Canis lupus DHCR7 – 7-dehydrocholesterol reductase [E2RNQ5]

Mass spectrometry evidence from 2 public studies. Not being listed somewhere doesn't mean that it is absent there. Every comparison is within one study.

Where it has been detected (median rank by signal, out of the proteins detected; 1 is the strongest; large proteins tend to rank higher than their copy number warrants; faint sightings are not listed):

endothelial colony-forming cells	#3300 of 7200 (1 study)

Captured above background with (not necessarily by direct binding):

claudin 1 pull-down vs GFP alone [anti-GFP pull-downs from MDCK-C7 cells expressing tagged human claudins or GFP]: 2.5-fold (n=4)
claudin 10b pull-down vs GFP alone [anti-GFP pull-downs from MDCK-C7 cells expressing tagged human claudins or GFP]: 3.2-fold (n=4)
claudin 12 pull-down vs GFP alone [anti-GFP pull-downs from MDCK-C7 cells expressing tagged human claudins or GFP]: 2.7-fold (n=4)
claudin 15 pull-down vs GFP alone [anti-GFP pull-downs from MDCK-C7 cells expressing tagged human claudins or GFP]: 5.1-fold (n=4); this study has 3 more such comparisons